HO2 (Heme oxygenase 2) in Arabidopsis thaliana

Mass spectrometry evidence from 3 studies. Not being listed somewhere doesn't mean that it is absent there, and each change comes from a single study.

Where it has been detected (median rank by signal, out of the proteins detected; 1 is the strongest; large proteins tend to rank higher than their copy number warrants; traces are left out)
- whole plant  no. 3200 of 10000 (1 study)

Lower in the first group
- snap33-1 mutant vs wild type — 12-day-old Arabidopsis thaliana seedlings — 2.7-fold (n=3)

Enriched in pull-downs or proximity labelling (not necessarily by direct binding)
- TurboID-ROP6 pull-down vs TurboID-YFP alone, both mock-treated — streptavidin pull-downs from 7-day-old Arabidopsis thaliana seedlings expressing TurboID-Venus-ROP6 vs streptavidin pull-downs from 7-day-old Arabidopsis thaliana seedlings expressing TurboID-YFP — quantified only in ROP6 mock (n=3)